BT_0954 (Putative outer membrane protein) in Bacteroides thetaiotaomicron [Q8A963]

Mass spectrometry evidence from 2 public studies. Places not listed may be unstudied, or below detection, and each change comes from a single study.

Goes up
- glucose-6-phosphate dehydrogenase (BT1221) deletion vs wild type, in outer membrane vesicles from cultures of Bacteroides thetaiotaomicron VPI-5482: 7.1x (n=5)
- BT1221 (G6PDH) deletion vs wild type, in whole cells of Bacteroides thetaiotaomicron VPI-5482: 14x (n=6)
- rokA (glucokinase) deletion vs wild type, in whole cells of Bacteroides thetaiotaomicron VPI-5482: 12x (n=5)
- rokA deletion in ppGpp0 background vs ppGpp0 alone, in whole cells of Bacteroides thetaiotaomicron VPI-5482: 5.5x (n=6)

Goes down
- ppGpp0 in rokA deletion vs rokA deletion alone, in whole cells of Bacteroides thetaiotaomicron VPI-5482: 1.9x (n=5)